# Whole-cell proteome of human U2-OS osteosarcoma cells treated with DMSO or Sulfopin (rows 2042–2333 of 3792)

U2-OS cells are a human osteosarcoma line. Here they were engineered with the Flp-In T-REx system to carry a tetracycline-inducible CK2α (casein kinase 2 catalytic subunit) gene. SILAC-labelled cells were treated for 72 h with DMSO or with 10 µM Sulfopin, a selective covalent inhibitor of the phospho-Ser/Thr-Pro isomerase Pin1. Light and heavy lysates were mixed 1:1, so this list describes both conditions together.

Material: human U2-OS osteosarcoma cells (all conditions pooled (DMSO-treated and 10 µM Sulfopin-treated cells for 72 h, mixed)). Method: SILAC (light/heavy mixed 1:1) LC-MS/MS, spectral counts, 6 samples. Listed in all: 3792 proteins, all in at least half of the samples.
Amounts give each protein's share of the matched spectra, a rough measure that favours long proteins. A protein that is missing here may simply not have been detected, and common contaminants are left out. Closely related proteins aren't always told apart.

Syntaxin-binding protein 2 (STXBP2)	82 ppm
Utrophin (UTRN)	82 ppm
DnaJ homolog subfamily B member 2 (DNAJB2/DNAJB8)	82 ppm
Grancalcin (GCA)	82 ppm
Mitochondrial import inner membrane translocase subunit Tim23 (TIMM23/TIMM23B)	81 ppm
Alanyl-tRNA editing protein Aarsd1 (AARSD1)	81 ppm
Calcineurin B homologous protein 1 (CHP1)	81 ppm
Procollagen-lysine,2-oxoglutarate 5-dioxygenase 2 (PLOD2)	81 ppm
Nuclear inhibitor of protein phosphatase 1 (PPP1R8)	81 ppm
Syntaxin-binding protein 3 (STXBP3)	81 ppm
Ubiquitin-conjugating enzyme E2 S (UBE2S)	81 ppm
Transcriptional repressor CTCF (CTCF)	81 ppm
Myeloid-derived growth factor (MYDGF)	81 ppm
ATP-dependent RNA helicase DHX8 (DHX8)	81 ppm
Endoplasmic reticulum-Golgi intermediate compartment protein 3 (ERGIC3)	81 ppm
DNA polymerase alpha catalytic subunit (POLA1)	81 ppm
Bis(5'-nucleosyl)-tetraphosphatase [asymmetrical] (NUDT2)	81 ppm
U3 small nucleolar RNA-associated protein 18 homolog (UTP18)	81 ppm
Large ribosomal subunit protein mL38 (MRPL38)	81 ppm
Signal peptidase complex subunit 3 (SPCS3)	81 ppm
Tuftelin-interacting protein 11 (TFIP11)	81 ppm
E3 ubiquitin-protein ligase ARIH2 (ARIH2)	81 ppm
Sorting nexin-12 (SNX12)	81 ppm
DNA excision repair protein ERCC-6-like (ERCC6L)	81 ppm
Aflatoxin B1 aldehyde reductase member 2 (AKR7A2/AKR7L)	81 ppm
COMM domain-containing protein 8 (COMMD8)	81 ppm
Adenylate kinase isoenzyme 6 (AK6)	81 ppm
Mini-chromosome maintenance complex-binding protein (MCMBP)	81 ppm
Golgi to ER traffic protein 4 homolog (GET4)	81 ppm
Large ribosomal subunit protein eL42 (RPL36A/RPL36AL)	80 ppm
Large ribosomal subunit protein eL29 (RPL29)	80 ppm
Cytosolic Fe-S cluster assembly factor NUBP1 (NUBP1)	78 ppm
Regulator of microtubule dynamics protein 1 (RMDN1)	78 ppm
Large ribosomal subunit protein uL15m (MRPL15)	78 ppm
Large ribosomal subunit protein uL3m (MRPL3)	78 ppm
Electrogenic aspartate/glutamate antiporter SLC25A12, mitochondrial (SLC25A12)	78 ppm
Enoyl-CoA delta isomerase 1, mitochondrial (ECI1)	78 ppm
Serine/threonine-protein kinase 25 (STK25/STK26)	78 ppm
Nucleolar protein 9 (NOP9)	78 ppm
Peroxisomal biogenesis factor 19 (PEX19)	78 ppm
[Pyruvate dehydrogenase [acetyl-transferring]]-phosphatase 1, mitochondrial (PDP1)	77 ppm
Isopentenyl-diphosphate Delta-isomerase 1 (IDI1)	77 ppm
Pre-rRNA-processing protein TSR1 homolog (TSR1)	77 ppm
Prolyl 4-hydroxylase subunit alpha-1 (P4HA1)	77 ppm
7-dehydrocholesterol reductase (DHCR7)	77 ppm
Mitochondrial ribonuclease P catalytic subunit (PRORP)	77 ppm
28S rRNA (cytosine-C(5))-methyltransferase (NSUN5)	77 ppm
Serine/threonine-protein kinase mTOR (MTOR)	77 ppm
Pleckstrin homology domain-containing family A member 5 (PLEKHA5)	77 ppm
Prolyl 3-hydroxylase OGFOD1 (OGFOD1)	77 ppm
Actin-binding protein WASF3 (WASF3/WASF2)	77 ppm
Ubiquitin-like modifier-activating enzyme 5 (UBA5)	77 ppm
Pyruvate dehydrogenase protein X component, mitochondrial (PDHX)	77 ppm
Prolyl 4-hydroxylase subunit alpha-2 (P4HA2)	77 ppm
1,4-alpha-glucan-branching enzyme (GBE1)	77 ppm
Sorting and assembly machinery component 50 homolog (SAMM50)	77 ppm
Ran-binding protein 3 (RANBP3)	77 ppm
Protein IWS1 homolog (IWS1)	77 ppm
Tumor protein D54 (TPD52L2)	77 ppm
Protein FAM91A1 (FAM91A1)	77 ppm
Microfibrillar-associated protein 1 (MFAP1)	77 ppm
Histone-arginine methyltransferase CARM1 (CARM1)	77 ppm
BAR/IMD domain-containing adapter protein 2-like 1 (BAIAP2L1)	77 ppm
Protein AAR2 homolog (AAR2)	77 ppm
Putative ribosomal RNA-processing protein 7 homolog B (RRP7BP/RRP7A)	77 ppm
Leucine-rich repeat and WD repeat-containing protein 1 (LRWD1)	77 ppm
ATP synthase F(0) complex subunit j, mitochondrial (ATP5MJ)	77 ppm
Dynamin-binding protein (DNMBP)	77 ppm
Cytokine-like nuclear factor N-PAC (GLYR1)	76 ppm
Putative ATP-dependent RNA helicase DHX57 (DHX57)	76 ppm
Muscleblind-like protein 2 (MBNL2/MBNL1/MBNL3)	76 ppm
SRA stem-loop-interacting RNA-binding protein, mitochondrial (SLIRP)	76 ppm
Ganglioside GM2 activator (GM2A)	76 ppm
Porphobilinogen deaminase (HMBS)	76 ppm
Serine/threonine-protein kinase WNK4 (WNK4/WNK1)	76 ppm
Cytochrome c oxidase assembly protein COX20, mitochondrial (COX20)	76 ppm
REST corepressor 1 (RCOR1)	76 ppm
Protein phosphatase 1F (PPM1F)	76 ppm
Phosphatidylinositol 4-phosphate 5-kinase type-1 alpha (PIP5K1A)	76 ppm
Telomeric repeat-binding factor 2 (TERF2)	76 ppm
Charged multivesicular body protein 6 (CHMP6)	76 ppm
Endophilin-B1 (SH3GLB1)	76 ppm
Mitotic deacetylase-associated SANT domain protein (MIDEAS)	76 ppm
Myosin phosphatase Rho-interacting protein (MPRIP)	76 ppm
Deoxycytidylate deaminase (DCTD)	76 ppm
Elongation factor Ts, mitochondrial (TSFM)	76 ppm
EKC/KEOPS complex subunit TP53RK (TP53RK)	76 ppm
Cleavage and polyadenylation specificity factor subunit 4 (CPSF4)	76 ppm
Mitotic checkpoint serine/threonine-protein kinase BUB1 beta (BUB1B)	76 ppm
Protein numb homolog (NUMB)	76 ppm
CAP-Gly domain-containing linker protein 1 (CLIP1)	76 ppm
Queuine tRNA-ribosyltransferase accessory subunit 2 (QTRT2)	73 ppm
HLA class I histocompatibility antigen, C alpha chain (HLA-C/HLA-F)	73 ppm
TRPM8 channel-associated factor 1 (TCAF1)	73 ppm
Rab3 GTPase-activating protein catalytic subunit (RAB3GAP1)	73 ppm
Protein canopy homolog 2 (CNPY2)	73 ppm
Tumor necrosis factor receptor type 1-associated DEATH domain protein (TRADD)	73 ppm
Phosphopantothenate--cysteine ligase (PPCS)	73 ppm
TBC1 domain family member 15 (TBC1D15)	73 ppm
Large ribosomal subunit protein uL11m (MRPL11)	73 ppm
E3 ubiquitin-protein ligase KCMF1 (KCMF1)	73 ppm
RNA polymerase II-associated protein 1 (RPAP1)	73 ppm
THO complex subunit 1 (THOC1)	73 ppm
ADP-ribosylation factor 6 (ARF6)	73 ppm
Aurora kinase B (AURKB)	73 ppm
THO complex subunit 6 (THOC6)	72 ppm
NudC domain-containing protein 2 (NUDCD2)	72 ppm
Methylosome subunit pICln (CLNS1A)	72 ppm
Calcium load-activated calcium channel (TMCO1)	72 ppm
Myc box-dependent-interacting protein 1 (BIN1)	72 ppm
Microtubule-associated protein 2 (MAP2)	72 ppm
RNA polymerase II subunit A C-terminal domain phosphatase (CTDP1)	72 ppm
Receptor-type tyrosine-protein phosphatase F (PTPRF/PTPRD/PTPRS)	72 ppm
Gamma-adducin (ADD3)	72 ppm
Leucine--tRNA ligase, mitochondrial (LARS2)	72 ppm
Armadillo repeat-containing X-linked protein 3 (ARMCX3)	72 ppm
DNA-directed RNA polymerase II subunit RPB7 (POLR2G)	72 ppm
Nucleobindin-2 (NUCB2)	72 ppm
Superkiller complex protein 8 (SKIC8)	72 ppm
RNA binding protein fox-1 homolog 3 (RBFOX3/RBFOX2/RBFOX1)	72 ppm
NFU1 iron-sulfur cluster scaffold homolog, mitochondrial (NFU1)	72 ppm
Ras-related protein Rab-21 (RAB21)	72 ppm
Ras-related GTP-binding protein C (RRAGC/RRAGD)	72 ppm
Immunoglobulin-binding protein 1 (IGBP1)	72 ppm
TELO2-interacting protein 1 homolog (TTI1)	72 ppm
Beta-hexosaminidase subunit alpha (HEXA)	72 ppm
Elongator complex protein 1 (ELP1)	72 ppm
KIF-binding protein (KIFBP)	72 ppm
Kinetochore protein Spc25 (SPC25)	72 ppm
Ras-related protein Rab-31 (RAB31)	72 ppm
Nucleoporin NUP35 (NUP35)	72 ppm
Large ribosomal subunit protein mL41 (MRPL41)	72 ppm
ADP-ribosylation factor-like protein 2-binding protein (ARL2BP)	72 ppm
Endophilin-B2 (SH3GLB2)	72 ppm
Helicase-like transcription factor (HLTF)	72 ppm
Charged multivesicular body protein 4b (CHMP4B)	72 ppm
Guanine nucleotide-binding protein subunit beta-4 (GNB4)	71 ppm
Protein arginine N-methyltransferase 3 (PRMT3)	71 ppm
Ribosomal RNA-processing protein 8 (RRP8)	71 ppm
NADH dehydrogenase [ubiquinone] 1 alpha subcomplex subunit 13 (NDUFA13)	71 ppm
Golgi-associated plant pathogenesis-related protein 1 (GLIPR2)	71 ppm
E3 ubiquitin-protein ligase BRE1A (RNF20)	71 ppm
Metal cation symporter ZIP14 (SLC39A14)	71 ppm
Probable ATP-dependent RNA helicase DHX37 (DHX37)	71 ppm
Zinc finger protein-like 1 (ZFPL1)	69 ppm
Serine/threonine-protein kinase MARK2 (MARK2/MARK4/MARK1)	69 ppm
Cap-specific mRNA (nucleoside-2'-O-)-methyltransferase 1 (CMTR1)	69 ppm
Exocyst complex component 7 (EXOC7)	69 ppm
Probable bifunctional dTTP/UTP pyrophosphatase/methyltransferase protein (ASMTL)	69 ppm
Peptidyl-prolyl cis-trans isomerase FKBP2 (FKBP2)	69 ppm
tRNA (guanine(27)-N(2))-dimethyltransferase (TRMT1L)	69 ppm
Vacuolar fusion protein CCZ1 homolog B (CCZ1B/CCZ1)	68 ppm
Plastin-1 (PLS1)	68 ppm
Fanconi anemia group D2 protein (FANCD2)	68 ppm
Nucleolar GTP-binding protein 2 (GNL2)	68 ppm
Succinate--CoA ligase [ADP/GDP-forming] subunit alpha, mitochondrial (SUCLG1)	68 ppm
Replication protein A 32 kDa subunit (RPA2)	68 ppm
Proteasome subunit beta type-8 (PSMB8)	68 ppm
Protein BUD31 homolog (BUD31)	68 ppm
Protein RER1 (RER1)	68 ppm
Aladin (AAAS)	68 ppm
Adenosine deaminase (ADA)	68 ppm
Probable E3 ubiquitin-protein ligase HERC4 (HERC4)	68 ppm
GTP:AMP phosphotransferase AK3, mitochondrial (AK3)	68 ppm
Uridine-cytidine kinase 2 (UCK2/UCK1)	68 ppm
Exosome complex component RRP40 (EXOSC3)	68 ppm
MICOS complex subunit MIC27 (APOOL)	68 ppm
SURP and G-patch domain-containing protein 2 (SUGP2)	68 ppm
Metaxin-2 (MTX2)	68 ppm
Pyrroline-5-carboxylate reductase 3 (PYCR3)	68 ppm
Lysophosphatidylcholine acyltransferase 1 (LPCAT1)	68 ppm
NADH dehydrogenase [ubiquinone] flavoprotein 2, mitochondrial (NDUFV2)	68 ppm
Junction plakoglobin (JUP)	68 ppm
Aldo-keto reductase family 1 member C4 (AKR1C4/AKR1C3)	68 ppm
E3 ubiquitin-protein ligase TRIM21 (TRIM21)	68 ppm
Ribonuclease H2 subunit C (RNASEH2C)	68 ppm
Glutathione peroxidase 1 (GPX1)	68 ppm
Ragulator complex protein LAMTOR1 (LAMTOR1)	68 ppm
Phosphomevalonate kinase (PMVK)	68 ppm
Microsomal glutathione S-transferase 1 (MGST1)	68 ppm
Serine/threonine-protein kinase PLK1 (PLK1)	68 ppm
Engulfment and cell motility protein 2 (ELMO2)	68 ppm
Exosome complex component CSL4 (EXOSC1)	68 ppm
Metaxin-1 (MTX1)	68 ppm
Glycogen synthase kinase-3 beta (GSK3B)	68 ppm
Ferritin light chain (FTL)	68 ppm
Pumilio homolog 1 (PUM1)	68 ppm
Epidermal growth factor receptor substrate 15-like 1 (EPS15L1)	68 ppm
Myeloid leukemia factor 2 (MLF2)	67 ppm
RNA 3'-terminal phosphate cyclase (RTCA)	67 ppm
Catenin alpha-2 (CTNNA2)	67 ppm
4-aminobutyrate aminotransferase, mitochondrial (ABAT)	67 ppm
Costars family protein ABRACL (ABRACL)	67 ppm
E3 ubiquitin-protein ligase TRIM47 (TRIM47)	67 ppm
Large ribosomal subunit protein mL39 (MRPL39)	67 ppm
Deoxyhypusine synthase (DHPS)	67 ppm
Nucleolar protein 14 (NOP14)	67 ppm
Kinesin-like protein KIF22 (KIF22)	67 ppm
Zinc finger protein 512 (ZNF512)	67 ppm
Protein disulfide-isomerase TMX3 (TMX3)	67 ppm
Elongator complex protein 2 (ELP2)	67 ppm
Integrin alpha-6 (ITGA6)	67 ppm
Polycomb protein EED (EED)	67 ppm
Protein zwilch homolog (ZWILCH)	67 ppm
Disks large homolog 4 (DLG4/DLG1/DLG2/…)	67 ppm
THUMP domain-containing protein 1 (THUMPD1)	67 ppm
Polymerase delta-interacting protein 2 (POLDIP2)	67 ppm
Cell division cycle protein 20 homolog (CDC20)	67 ppm
Caspase-3 (CASP3)	67 ppm
Quinone oxidoreductase-like protein 1 (CRYZL1)	67 ppm
Peroxisomal targeting signal 1 receptor (PEX5)	67 ppm
Nucleolar and spindle-associated protein 1 (NUSAP1)	67 ppm
Replication termination factor 2 (RTF2)	67 ppm
Transcriptional repressor p66-alpha (GATAD2A)	67 ppm
Secernin-2 (SCRN2)	64 ppm
Pre-mRNA-splicing factor RBM22 (RBM22)	64 ppm
E3 UFM1-protein ligase 1 (UFL1)	64 ppm
Telomere length regulation protein TEL2 homolog (TELO2)	64 ppm
Signal recognition particle 9 kDa protein (SRP9)	64 ppm
Protein MAK16 homolog (MAK16)	64 ppm
Inactive hydroxysteroid dehydrogenase-like protein 1 (HSDL1)	64 ppm
Dimethyladenosine transferase 2, mitochondrial (TFB2M)	64 ppm
Actin nucleation-promoting factor WASL (WASL)	64 ppm
Syntaxin-7 (STX7)	64 ppm
Septin-8 (SEPTIN8)	64 ppm
Prolyl 3-hydroxylase 1 (P3H1)	64 ppm
Large ribosomal subunit protein mL46 (MRPL46)	64 ppm
Eukaryotic translation initiation factor 1b (EIF1B/EIF1)	64 ppm
Ribosomal protein uL30-like (RPL7L1)	64 ppm
Zinc finger CCHC domain-containing protein 8 (ZCCHC8)	64 ppm
WASH complex subunit 2A (WASHC2A/WASHC2C)	64 ppm
Mitotic interactor and substrate of PLK1 (MISP)	64 ppm
Cytosolic 5'-nucleotidase 3A (NT5C3A)	64 ppm
Transcriptional regulator protein Pur-beta (PURB)	64 ppm
SR-related and CTD-associated factor 4 (SCAF4)	64 ppm
Ubiquitin carboxyl-terminal hydrolase isozyme L5 (UCHL5)	64 ppm
THO complex subunit 5 (THOC5)	64 ppm
Core histone macro-H2A.2 (MACROH2A2)	64 ppm
Microtubule-associated protein 1 light chain 3 beta 2 (MAP1LC3B2/MAP1LC3B/MAP1LC3A)	64 ppm
Putative small nuclear ribonucleoprotein G-like protein 15 (SNRPGP15/SNRPG)	64 ppm
Cyclin-dependent kinase 6 (CDK6)	64 ppm
Small glutamine-rich tetratricopeptide repeat-containing protein beta (SGTB)	63 ppm
Retinoblastoma-binding protein 5 (RBBP5)	63 ppm
Armadillo-like helical domain-containing protein 3 (ARMH3)	63 ppm
Synaptophysin-like protein 1 (SYPL1)	63 ppm
Vacuolar protein sorting-associated protein 4A (VPS4A)	63 ppm
Caspase-4 (CASP4/CASP5/CASP12)	63 ppm
HIG1 domain family member 1A, mitochondrial (HIGD1A)	63 ppm
COMM domain-containing protein 1 (COMMD1)	63 ppm
Cyclic AMP-responsive element-binding protein 1 (CREB1)	63 ppm
Damage-control phosphatase ARMT1 (ARMT1)	63 ppm
Very-long-chain enoyl-CoA reductase (TECR)	63 ppm
Large ribosomal subunit protein uL29 (RPL35)	63 ppm
Long-chain fatty acid transport protein 4 (SLC27A4)	63 ppm
Retinoblastoma-associated protein (RB1)	63 ppm
Negative elongation factor A (NELFA)	63 ppm
DnaJ homolog subfamily A member 3, mitochondrial (DNAJA3)	63 ppm
Cytotoxic granule associated RNA binding protein TIA1 (TIA1)	63 ppm
Growth hormone-inducible transmembrane protein (GHITM)	63 ppm
Insulin-like growth factor 2 mRNA-binding protein 3 (IGF2BP3/IGF2BP1)	63 ppm
Protein virilizer homolog (VIRMA)	63 ppm
Integrin-linked kinase-associated serine/threonine phosphatase 2C (ILKAP)	63 ppm
Gasdermin-D (GSDMD)	63 ppm
Mitofusin-2 (MFN2)	63 ppm
Ubiquitin carboxyl-terminal hydrolase 19 (USP19)	63 ppm
Glia maturation factor gamma (GMFG/GMFB)	63 ppm
WD repeat-containing protein 74 (WDR74)	63 ppm
Mitochondrial 2-oxoglutarate/malate carrier protein (SLC25A11)	63 ppm
Ribose-phosphate pyrophosphokinase 2 (PRPS2)	63 ppm
Vacuolar protein sorting-associated protein 18 homolog (VPS18)	63 ppm
HLA class I histocompatibility antigen, A alpha chain (HLA-A)	63 ppm
Deubiquitinase OTUD6B (OTUD6B)	63 ppm
Pre-mRNA-splicing factor 38B (PRPF38B)	63 ppm
Putative lipid scramblase CLPTM1 (CLPTM1)	63 ppm
Protein pelota homolog (PELO)	63 ppm
GPI alpha-1,2-mannosyltransferase 3 (PIGB/COPG2)	63 ppm
Ran-specific GTPase-activating protein (RANBP1)	63 ppm
Dehydrogenase/reductase SDR family member 7 (DHRS7)	63 ppm
Lipid scramblase CLPTM1L (CLPTM1L)	63 ppm
Ras-related protein Rab-38 (RAB38/RAB32)	62 ppm
Enoyl-CoA delta isomerase 2 (ECI2)	62 ppm
DNA-directed RNA polymerase II subunit RPB3 (POLR2C)	62 ppm
Protein Hook homolog 3 (HOOK3)	62 ppm
Haloacid dehalogenase-like hydrolase domain-containing 5 (HDHD5)	62 ppm
Apolipoprotein E (APOE)	62 ppm
Macrophage-capping protein (CAPG)	62 ppm
Vesicle-associated membrane protein 3 (VAMP3)	60 ppm
Adipose-secreted signaling protein (ADISSP)	60 ppm
Queuine tRNA-ribosyltransferase catalytic subunit 1 (QTRT1)	60 ppm
Centrosomal protein 43 (CEP43)	59 ppm
RNA-binding protein 26 (RBM26)	59 ppm
Lysosomal acid glucosylceramidase (GBA1)	59 ppm